**Sus scrofa CHERP, Calcium homeostasis endoplasmic reticulum protein**

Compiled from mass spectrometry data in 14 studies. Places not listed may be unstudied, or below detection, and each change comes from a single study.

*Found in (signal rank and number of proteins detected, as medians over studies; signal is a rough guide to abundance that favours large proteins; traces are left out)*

• granulosa cells	rank 1100 of 4300 (1 study)
• pancreatic ductal organoids	rank 2200 of 8300 (1 study)
• anterior pituitary cells	rank 2500 of 6400 (1 study)
• endometrium	rank 2300 of 5100 (1 study)
• pancreas	rank 2600 of 6500 (2 studies, 2000 to 3200)
• peripheral blood mononuclear cells	rank 1800 of 2800 (1 study)
• liver	rank 2600 of 5600 (1 study)
• lung	rank 2400 of 4200 (2 studies, 1600 to 3300)
• lung lower lobe	rank 2200 of 3200 (1 study)
• lung	rank 2800 of 4600 (1 study)
• pituitary gland	rank 3800 of 6400 (1 study)
• right ventricle	rank 3500 of 5000 (1 study)